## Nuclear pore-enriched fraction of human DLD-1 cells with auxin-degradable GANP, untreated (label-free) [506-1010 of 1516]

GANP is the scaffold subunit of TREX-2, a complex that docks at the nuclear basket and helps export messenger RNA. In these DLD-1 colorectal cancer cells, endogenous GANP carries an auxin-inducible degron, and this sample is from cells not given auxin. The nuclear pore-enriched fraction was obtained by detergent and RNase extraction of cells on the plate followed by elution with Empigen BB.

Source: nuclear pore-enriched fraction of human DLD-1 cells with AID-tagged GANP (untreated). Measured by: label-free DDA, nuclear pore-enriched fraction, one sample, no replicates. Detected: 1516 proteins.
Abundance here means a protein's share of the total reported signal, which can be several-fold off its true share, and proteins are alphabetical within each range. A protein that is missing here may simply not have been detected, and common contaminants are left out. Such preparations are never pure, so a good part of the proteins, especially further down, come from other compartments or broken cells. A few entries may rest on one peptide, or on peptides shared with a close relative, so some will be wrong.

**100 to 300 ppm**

  ACTN4
  AFDN
  AIFM1
  AIMP1
  ANXA2
  ATAD2
  BPTF
  BRD8
  CDC42BPB
  CHAF1B
  CHD1
  COIL
  CPSF4
  CRAT
  CSTF2
  CTNNB1
  DCAF13
  EED
  EIF2AK2
  EIF2S3
  EIF6
  ERCC3
  FAM98A
  GTF3C5
  HMGB3
  KAT7
  KIAA1217
  MED12
  MED15
  MLLT3
  MORF4L1
  MPG
  MTHFD2
  MYO18A
  NSMCE2
  NUMA1
  PCLAF
  PHF6
  PIN4
  PINX1
  PKP3
  PLS1
  PNPT1
  PPWD1
  RBM15B
  RBM27
  RPL11
  RPL12
  RPL22
  RPS10
  RPS14
  RPS19
  RPS2
  RSF1
  SARG
  SEPTIN6
  SNRPA
  SPECC1L
  SUMO2
  TAF6
  TASOR
  VRK2
  ZBTB7B
  ZC3H15
  ZC3HAV1
  ZNF592

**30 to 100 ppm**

  AAAS
  ABI1
  ACLY
  ACTR5
  AFF4
  ALDH16A1
  AP2B1
  API5
  APOBEC3B
  ARHGAP17
  ARHGAP32
  ARID1B
  ARPC4
  ATXN2L
  BACC1
  BMI1
  BRD3
  BRD4
  BUD23
  CACTIN
  CBLL1
  CBX2
  CCN1
  CCNK
  CDC20
  CDC27
  CDCA5
  CDH1
  CDK1
  CDK12
  CEMIP
  CEP170B
  CHAF1A
  CHD3
  CHD8
  CIT
  CLASRP
  CLEC3B
  CLIP1
  CLP1
  CLTC
  CMSS1
  CRNKL1
  CSNK1A1
  CSNK1G3
  CSTF2T
  CTNNA1
  CTNND1
  CWC22
  CXXC1
  DARS1
  DBT
  DCTN1
  DCTN2
  DDX27
  DDX3Y
  DHX8
  DMAP1
  DNAJA1
  DNAJA2
  DNTTIP2
  DYNC1I2
  EEF1A2
  EEF1G
  EIF2S1
  ELAVL1
  ELOF1
  EML4
  EPB41
  EPS8
  ERC1
  ERCC2
  EXOSC6
  EZH2
  FAM169A
  FAM83D
  FAM98B
  FLII
  FNBP4
  GGH
  GLUD1
  GNL3
  GTF2F1
  GTF2I
  GTF3C1
  GTF3C3
  HMG20A
  HMGN3
  HNRNPDL
  HNRNPH1
  HP1BP3
  HSD17B8
  HSPA14
  HSPB1
  IARS1
  ING5
  ISOC1
  ISY1
  ITGAV
  ITGB5
  KANSL2
  KDM1B
  KDM5A
  KIF21A
  KIF5B
  KIFC1
  KLF5
  KLHDC4
  KPNA2
  KRI1
  LIN54
  LRWD1
  LSR
  LUC7L
  LYAR
  MAK16
  MAP1S
  MARK2
  MATR3
  MBD3
  MCM3AP
  MDC1
  MEAF6
  MED13
  MED20
  MED23
  MED26
  MEN1
  MIOS
  MLF2
  MRGBP
  MRTO4
  MTA3
  MTDH
  MYBBP1A
  MYO5B
  MYO5C
  NCBP3
  NDC1
  NELFE
  NFIC
  NFRKB
  NHP2
  NHS
  NHSL1
  NIPBL
  NMT1
  NOC2L
  NOL10
  NOL8
  NOSIP
  NPM3
  NSD2
  NSD3
  NSMCE4A
  NUFIP2
  ORC2
  PAF1
  PAFAH1B1
  PATZ1
  PDLIM5
  PDLIM7
  PHC2
  PHC3
  PHIP
  PHLDB2
  PKM
  PLEKHA5
  PLK1
  PNISR
  PNO1
  POLE3
  POLR1F
  POLR1H
  POP1
  PPIE
  PPIL2
  PPIL4
  PPP1CA
  PPP1R12C
  PRDX1
  PRKRIP1
  PTBP3
  PTPN2
  PYCR1
  QARS1
  RAD23B
  RAN
  RARS1
  RBM26
  RBM28
  RBM3
  RBM33
  RDX
  RFC4
  RNF2
  RPA1
  RPL10A
  RPL9
  RPS12
  RPS18
  RPS27A
  RPS28
  RPS3
  RPS4X
  RPS5
  RSBN1
  RSBN1L
  RSL1D1
  RSRC2
  RYBP
  SAP130
  SAP30BP
  SETD1A
  SF3B4
  SH3BGRL2
  SHCBP1
  SHMT2
  SIPA1L3
  SKIC8
  SKP1
  SLAIN2
  SLU7
  SMARCA2
  SMARCAL1
  SMARCB1
  SMARCD2
  SMNDC1
  SNRNP27
  SNRPD3
  SPATS2L
  SPEN
  SPOUT1
  SPTY2D1
  SRBD1
  SREK1
  SRP9
  SRPK1
  SRSF2
  SRSF5
  SRSF9
  STAG1
  STAU1
  STEEP1
  SUN1
  SUV39H2
  TAF1
  TAF10
  TBL1XR1
  TENT4B
  TFCP2
  TGFBI
  THYN1
  TLK1
  TLK2
  TMA16
  TRA2A
  TRMT1L
  TUBB6
  TWF1
  TXLNA
  UBAP2L
  UIMC1
  USP6NL
  UTP25
  UTP3
  WAC
  WDR12
  WIZ
  XPC
  YARS2
  YTHDF2
  ZC3H18
  ZC3HC1
  ZMYM2
  ZNF687

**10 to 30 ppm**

  ABI2
  ACOT13
  ACTR1A
  ALKBH5
  ANAPC1
  AP3M1
  APOBEC3C
  APTX
  ARL6IP4
  ARPC5L
  ATXN2
  AURKB
  BANF1
  BAP1
  BCAS2
  BCL7A
  BCL7C
  BICRA
  BOD1L1
  BRD9
  BRPF3
  BUD31
  C2orf49
  CAAP1
  CACYBP
  CBX4
  CC2D1A
  CDCA8
  CDK2AP1
  CDK9
  CEP170
  CFL1
  CHD2
  CLK3
  CMTR1
  COLGALT1
  CPVL
  CUSTOS
  CWC27
  DDB2
  DDX41
  DDX52
  DENR
  DHX16
  DLG5
  DPYSL3
  EDC3
  EHMT2
  ELOB
  ELOC
  EVPL
  FXR2
  G3BP1
  GDF15
  GPATCH8
  GSK3B
  GTF2H1
  H1-2
  H1-4
  HMGN2
  HMMR
  HSP90AA1
  HSP90AB1
  HSPA9
  ING3
  INO80C
  ITPRID2
  JUNB
  KANSL3
  KIF20B
  KMT2A
  KPNB1
  L3MBTL3
  LAS1L
  LEO1
  LRRC47
  MACROH2A1
  MBD2
  MED29
  MED8
  MORF4L2
  MPP7
  MRM3
  MSL1
  MTCL1
  MYADM
  NCOA6
  NEBL
  NLE1
  NOL7
  NSMCE3
  NSRP1
  NUDT21
  NUP42
  NUP85
  NUSAP1
  NXT1
  ODF2
  ORC3
  PAK4
  PHC1
  PHF14
  PLEKHA7
  POLDIP3
  POLR1E
  POLR2A
  PPIL3
  PPP1CC
  PRPF38B
  PRRC2C
  RAD51AP1
  RBM12B
  RBM19
  RBM6
  RBMXL1
  RNASEH2C
  RPL14
  RPL18
  RPL30
  RPL31
  RPL7
  RPL8
  RPLP1
  RPN1
  RPS15
  RPS27
  RPS7
  RSRC1
  S100A10
  SGF29
  SHKBP1
  SIRT6
  SMN1
  SNU13
  SP3
  SPECC1
  SRP14
  SRRT
  STAG2
  TADA2B
  TADA3
  TAF8
  TAF9
  TBL2
  TCF20
  TOR1AIP1
  TRAF4
  TRMT6
  TRMT61A
  TRRAP
  TXLNG
  UHRF2
  VASP
  WIPF2
  WRAP53
  YTHDC1
  YTHDF3
  ZC3H14
  ZNF185
  ZNF280D
  ZNF318
  ZNF326
  ZNF609